**GTP binding protein (ras-1), Caenorhabditis elegans**

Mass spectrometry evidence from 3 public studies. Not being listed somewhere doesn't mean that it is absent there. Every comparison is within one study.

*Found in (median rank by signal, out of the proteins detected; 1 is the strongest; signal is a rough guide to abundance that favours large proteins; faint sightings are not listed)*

- whole organism	#3300 of 5300 (1 study)

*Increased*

- ufd-3 mutant vs wild type, in whole Caenorhabditis elegans worms: 2.4x (n=3)

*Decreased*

- added Hsp17 vs no added chaperone, in soluble fraction of lysate from non-synchronized hsp-17 deletion Caenorhabditis elegans heated at 37 °C: 1.7x (n=4)